# Uncharacterized protein (PIK3R1), Sus scrofa [ENSSSCP00000024885]

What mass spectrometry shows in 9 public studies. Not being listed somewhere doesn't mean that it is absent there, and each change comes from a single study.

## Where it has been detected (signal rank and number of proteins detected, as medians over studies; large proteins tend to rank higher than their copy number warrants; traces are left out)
  peripheral blood mononuclear cells  rank 1300 of 2800 (1 study)
  stomach fundus  rank 1500 of 2400 (1 study)
  cerebral cortex  rank 2400 of 4600 (1 study)
  right ventricle  rank 2700 of 5000 (1 study)
  left atrium  rank 2800 of 5200 (1 study)
  right atrium  rank 2800 of 5200 (1 study)
  left ventricle  rank 2800 of 5000 (1 study)
  caudate nucleus  rank 3000 of 5100 (1 study)
  lung  rank 2900 of 4600 (1 study)
  pancreatic ductal organoids  rank 4100 of 8300 (1 study)
  endometrium  rank 3400 of 5100 (1 study)
  lung  rank 3900 of 6100 (1 study)

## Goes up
  6 months vs 0 months old, small-body Lijiang pigs, in longissimus dorsi muscle of small-body Lijiang pigs: 1.9x (n=3)